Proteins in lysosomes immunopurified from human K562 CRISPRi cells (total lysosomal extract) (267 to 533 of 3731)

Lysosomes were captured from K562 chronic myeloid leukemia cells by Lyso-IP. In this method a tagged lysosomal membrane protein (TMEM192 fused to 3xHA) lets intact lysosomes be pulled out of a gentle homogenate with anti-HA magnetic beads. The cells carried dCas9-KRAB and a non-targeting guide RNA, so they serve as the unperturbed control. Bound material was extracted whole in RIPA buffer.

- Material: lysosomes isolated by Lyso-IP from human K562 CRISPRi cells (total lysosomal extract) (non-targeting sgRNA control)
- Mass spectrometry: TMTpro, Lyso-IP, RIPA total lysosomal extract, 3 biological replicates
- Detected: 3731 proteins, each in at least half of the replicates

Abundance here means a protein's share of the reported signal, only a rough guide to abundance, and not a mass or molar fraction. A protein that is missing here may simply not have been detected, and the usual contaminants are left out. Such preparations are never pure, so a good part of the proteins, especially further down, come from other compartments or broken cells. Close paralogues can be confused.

| rank | symbol | protein id | abundance (ppm) |
| --- | --- | --- | --- |
| 267 | AFDN | P55196 | 790 |
| 268 | CISD1 | Q9NZ45 | 790 |
| 269 | PFN1 | P07737 | 790 |
| 270 | TRMT112 | Q9UI30 | 790 |
| 271 | VCL | P18206 | 790 |
| 272 | RAN | P62826 | 790 |
| 273 | PRPH | P41219 | 780 |
| 274 | RPS8 | P62241 | 780 |
| 275 | STARD3 | Q14849 | 780 |
| 276 | RAB14 | P61106 | 780 |
| 277 | RPS4X | P62701 | 780 |
| 278 | NSUN5 | Q96P11 | 780 |
| 279 | TAF15 | Q92804 | 780 |
| 280 | RAB2A | P61019 | 780 |
| 281 | HNRNPA3 | P51991 | 770 |
| 282 | YWHAZ | P63104 | 770 |
| 283 | USP39 | Q53GS9 | 760 |
| 284 | SPTAN1 | Q13813 | 760 |
| 285 | SEC22B | O75396 | 760 |
| 286 | RAB5C | P51148 | 760 |
| 287 | MCAM | P43121 | 760 |
| 288 | HNRNPDL | O14979 | 760 |
| 289 | EPPK1 | P58107 | 750 |
| 290 | TMEM184C | Q9NVA4 | 740 |
| 291 | SFPQ | P23246 | 740 |
| 292 | DDX17 | Q92841 | 730 |
| 293 | ESYT2 | A0FGR8 | 730 |
| 294 | LYAR | Q9NX58 | 730 |
| 295 | PRDX4 | Q13162 | 720 |
| 296 | SCPEP1 | Q9HB40 | 720 |
| 297 | AP2B1 | P63010 | 720 |
| 298 | VDAC3 | Q9Y277 | 720 |
| 299 | CLIC1 | O00299 | 720 |
| 300 | UNC13D | Q70J99 | 720 |
| 301 | SLC18B1 | Q6NT16 | 720 |
| 302 | DYNC1LI1 | Q9Y6G9 | 710 |
| 303 | YWHAG | P61981 | 710 |
| 304 | EIF1AY | O14602 | 710 |
| 305 | H1-5 | P16401 | 710 |
| 306 | GSTP1 | P09211 | 710 |
| 307 | RPL21 | P46778 | 710 |
| 308 | FSCN1 | Q16658 | 710 |
| 309 | SSB | P05455 | 700 |
| 310 | PIP4P1 | Q86T03 | 700 |
| 311 | YARS1 | P54577 | 700 |
| 312 | EEF1G | P26641 | 700 |
| 313 | OSTM1 | Q86WC4 | 700 |
| 314 | CACYBP | Q9HB71 | 690 |
| 315 | SPTA1 | P02549 | 690 |
| 316 | BLMH | Q13867 | 690 |
| 317 | ABCA3 | Q99758 | 690 |
| 318 | PRDX2 | P32119 | 690 |
| 319 | ITGB1 | P05556 | 690 |
| 320 | RPL12 | P30050 | 680 |
| 321 | TALDO1 | P37837 | 680 |
| 322 | BAIAP2 | Q9UQB8 | 680 |
| 323 | RAB27A | P51159 | 680 |
| 324 | LDHB | P07195 | 680 |
| 325 | EIF4A2 | Q14240 | 680 |
| 326 | RPS13 | P62277 | 680 |
| 327 | ACADM | P11310 | 670 |
| 328 | HNRNPM | P52272 | 670 |
| 329 | VPS39 | Q96JC1 | 670 |
| 330 | RMC1 | Q96DM3 | 670 |
| 331 | RSL1D1 | O76021 | 670 |
| 332 | ILF3 | Q12906 | 670 |
| 333 | STOML2 | Q9UJZ1 | 670 |
| 334 | ATP6V1B2 | P21281 | 670 |
| 335 | SLC7A5 | Q01650 | 660 |
| 336 | RCC2 | Q9P258 | 660 |
| 337 | CAPZB | P47756 | 660 |
| 338 | CAT | P04040 | 660 |
| 339 | ATP5F1C | P36542 | 660 |
| 340 | CLCN3 | P51790 | 660 |
| 341 | MTOR | P42345 | 660 |
| 342 | GARS1 | P41250 | 660 |
| 343 | DIAPH1 | O60610 | 660 |
| 344 | DLD | P09622 | 660 |
| 345 | CORO1C | Q9ULV4 | 660 |
| 346 | ATAD3B | Q5T9A4 | 660 |
| 347 | ACP2 | P11117 | 650 |
| 348 | SNAP29 | O95721 | 650 |
| 349 | ERI1 | Q8IV48 | 650 |
| 350 | MYL4 | P12829 | 650 |
| 351 | SCFD1 | Q8WVM8 | 650 |
| 352 | ABCF2 | Q9UG63 | 650 |
| 353 | RANBP2 | P49792 | 650 |
| 354 | SSBP1 | Q04837 | 650 |
| 355 | LNPEP | Q9UIQ6 | 640 |
| 356 | RPL34 | P49207 | 640 |
| 357 | OAT | P04181 | 640 |
| 358 | GALNT7 | Q86SF2 | 640 |
| 359 | VAT1 | Q99536 | 640 |
| 360 | TUBB2A | Q13885 | 640 |
| 361 | ATP5PF | P18859 | 640 |
| 362 | EIF4A3 | P38919 | 630 |
| 363 | CCZ1 | P86791 | 630 |
| 364 | STMN1 | P16949 | 630 |
| 365 | BCAR1 | P56945 | 630 |
| 366 | PKP3 | Q9Y446 | 630 |
| 367 | HSPA4 | P34932 | 630 |
| 368 | XPO1 | O14980 | 630 |
| 369 | CNP | P09543 | 630 |
| 370 | ARHGEF2 | Q92974 | 630 |
| 371 | AARS1 | P49588 | 620 |
| 372 | RPS20 | P60866 | 620 |
| 373 | SERPINH1 | P50454 | 620 |
| 374 | M6PR | P20645 | 620 |
| 375 | MYO18A | Q92614 | 620 |
| 376 | SETSIP | P0DME0 | 620 |
| 377 | SORT1 | Q99523 | 620 |
| 378 | TPM3 | P06753 | 610 |
| 379 | RPL10 | P27635 | 610 |
| 380 | MTDH | Q86UE4 | 610 |
| 381 | ABCC4 | O15439 | 610 |
| 382 | NKAP | Q8N5F7 | 610 |
| 383 | RAB35 | Q15286 | 610 |
| 384 | SRPRA | P08240 | 610 |
| 385 | RER1 | O15258 | 610 |
| 386 | TLN1 | Q9Y490 | 600 |
| 387 | HSD17B10 | Q99714 | 600 |
| 388 | LDHA | P00338 | 590 |
| 389 | COMT | P21964 | 590 |
| 390 | GNA13 | Q14344 | 590 |
| 391 | RPL3 | P39023 | 590 |
| 392 | STIP1 | P31948 | 590 |
| 393 | ETFA | P13804 | 580 |
| 394 | STX4 | Q12846 | 580 |
| 395 | PRDX3 | P30048 | 580 |
| 396 | SLC25A1 | P53007 | 580 |
| 397 | CALCOCO2 | Q13137 | 580 |
| 398 | TMF1 | P82094 | 580 |
| 399 | VPS18 | Q9P253 | 580 |
| 400 | TOLLIP | Q9H0E2 | 580 |
| 401 | CHCHD3 | Q9NX63 | 580 |
| 402 | RPL11 | P62913 | 580 |
| 403 | VPS33A | Q96AX1 | 580 |
| 404 | RPL22 | P35268 | 580 |
| 405 | RALA | P11233 | 570 |
| 406 | RPN2 | P04844 | 570 |
| 407 | CAPRIN1 | Q14444 | 570 |
| 408 | EIF3B | P55884 | 570 |
| 409 | PPP1R9B | Q96SB3 | 570 |
| 410 | ST13 | P50502 | 570 |
| 411 | AHCY | P23526 | 570 |
| 412 | CKB | P12277 | 570 |
| 413 | GOT2 | P00505 | 570 |
| 414 | GDI2 | P50395 | 570 |
| 415 | UGGT1 | Q9NYU2 | 570 |
| 416 | CANT1 | Q8WVQ1 | 560 |
| 417 | RPL31 | P62899 | 560 |
| 418 | PALS2 | Q9NZW5 | 560 |
| 419 | PABPC4 | Q13310 | 560 |
| 420 | TMED4 | Q7Z7H5 | 560 |
| 421 | NAT10 | Q9H0A0 | 560 |
| 422 | AK2 | P54819 | 560 |
| 423 | STARD3NL | O95772 | 560 |
| 424 | NDUFB11 | Q9NX14 | 560 |
| 425 | EIF4G1 | Q04637 | 560 |
| 426 | SNRNP200 | O75643 | 550 |
| 427 | BAG2 | O95816 | 550 |
| 428 | PGD | P52209 | 550 |
| 429 | HTATIP2 | Q9BUP3 | 550 |
| 430 | DNAJB11 | Q9UBS4 | 550 |
| 431 | OPA1 | O60313 | 550 |
| 432 | RPL19 | P84098 | 550 |
| 433 | ETFB | P38117 | 540 |
| 434 | RTCB | Q9Y3I0 | 540 |
| 435 | PLXNA1 | Q9UIW2 | 540 |
| 436 | CDC5L | Q99459 | 540 |
| 437 | SRP9 | P49458 | 540 |
| 438 | PLK1 | P53350 | 540 |
| 439 | PAICS | P22234 | 540 |
| 440 | PIK3R4 | Q99570 | 530 |
| 441 | EEF1A2 | Q05639 | 530 |
| 442 | MIA3 | Q5JRA6 | 530 |
| 443 | TMED10 | P49755 | 530 |
| 444 | LAMTOR1 | Q6IAA8 | 530 |
| 445 | WARS1 | P23381 | 530 |
| 446 | VAMP1 | P23763 | 530 |
| 447 | SDCBP | O00560 | 530 |
| 448 | RRP1 | P56182 | 530 |
| 449 | COPB2 | P35606 | 530 |
| 450 | EHD1 | Q9H4M9 | 520 |
| 451 | MPG | P29372 | 520 |
| 452 | RHOA | P61586 | 520 |
| 453 | ATP6V1C1 | P21283 | 520 |
| 454 | RPS25 | P62851 | 520 |
| 455 | TM9SF3 | Q9HD45 | 520 |
| 456 | ELOB | Q15370 | 520 |
| 457 | SDHA | P31040 | 520 |
| 458 | GFM1 | Q96RP9 | 520 |
| 459 | ATP6V0A2 | Q9Y487 | 520 |
| 460 | NUCB1 | Q02818 | 520 |
| 461 | FERMT3 | Q86UX7 | 520 |
| 462 | TIMM44 | O43615 | 510 |
| 463 | VPS11 | Q9H270 | 510 |
| 464 | MYH14 | Q7Z406 | 510 |
| 465 | GPATCH4 | Q5T3I0 | 510 |
| 466 | TCP1 | P17987 | 510 |
| 467 | FRG1 | Q14331 | 510 |
| 468 | HNRNPH3 | P31942 | 510 |
| 469 | ABCC1 | P33527 | 510 |
| 470 | EIF2S1 | P05198 | 510 |
| 471 | KRAS | P01116 | 510 |
| 472 | PSMA4 | P25789 | 500 |
| 473 | MACF1 | Q9UPN3 | 500 |
| 474 | SERPINB6 | P35237 | 500 |
| 475 | PLSCR1 | O15162 | 500 |
| 476 | KIF14 | Q15058 | 500 |
| 477 | RPS18 | P62269 | 490 |
| 478 | LBR | Q14739 | 490 |
| 479 | GRB2 | P62993 | 490 |
| 480 | KPNA2 | P52292 | 490 |
| 481 | HSPA6 | P17066 | 490 |
| 482 | EEF1D | P29692 | 490 |
| 483 | TM9SF2 | Q99805 | 490 |
| 484 | PABPC1 | P11940 | 490 |
| 485 | IGF2BP1 | Q9NZI8 | 490 |
| 486 | LMNB2 | Q03252 | 490 |
| 487 | H1-10 | Q92522 | 490 |
| 488 | SHMT2 | P34897 | 480 |
| 489 | PTGES3 | Q15185 | 480 |
| 490 | SYNCRIP | O60506 | 480 |
| 491 | TPD52L2 | O43399 | 480 |
| 492 | TMA16 | Q96EY4 | 480 |
| 493 | ATP11B | Q9Y2G3 | 480 |
| 494 | PLA2G15 | Q8NCC3 | 470 |
| 495 | ATP2B1 | P20020 | 470 |
| 496 | RPS6 | P62753 | 470 |
| 497 | LYN | P07948 | 470 |
| 498 | CPOX | P36551 | 470 |
| 499 | PTPRS | Q13332 | 470 |
| 500 | HOMER1 | Q86YM7 | 470 |
| 501 | ARCN1 | P48444 | 470 |
| 502 | COX4I1 | P13073 | 470 |
| 503 | POTEE | Q6S8J3 | 470 |
| 504 | RO60 | P10155 | 470 |
| 505 | IMPDH2 | P12268 | 470 |
| 506 | HNRNPK | P61978 | 470 |
| 507 | RPL18A | Q02543 | 470 |
| 508 | PKM | P14618 | 470 |
| 509 | ABCF1 | Q8NE71 | 470 |
| 510 | GBA1 | P04062 | 470 |
| 511 | GNAI3 | P08754 | 470 |
| 512 | CCT6A | P40227 | 470 |
| 513 | STOM | P27105 | 460 |
| 514 | XPR1 | Q9UBH6 | 460 |
| 515 | TPR | P12270 | 460 |
| 516 | KIF2C | Q99661 | 460 |
| 517 | AP2M1 | Q96CW1 | 460 |
| 518 | RPL9 | P32969 | 460 |
| 519 | AP2S1 | P53680 | 460 |
| 520 | RPL15 | P61313 | 460 |
| 521 | NME1 | P15531 | 450 |
| 522 | HPCAL1 | P37235 | 450 |
| 523 | EIF2S3 | P41091 | 450 |
| 524 | SFXN1 | Q9H9B4 | 450 |
| 525 | PSMA5 | P28066 | 450 |
| 526 | COPB1 | P53618 | 450 |
| 527 | SRP72 | O76094 | 450 |
| 528 | GALNS | P34059 | 450 |
| 529 | LAP3 | P28838 | 450 |
| 530 | MCM3 | P25205 | 450 |
| 531 | CDC42BPA | Q5VT25 | 450 |
| 532 | HNRNPL | P14866 | 450 |
| 533 | STT3A | P46977 | 450 |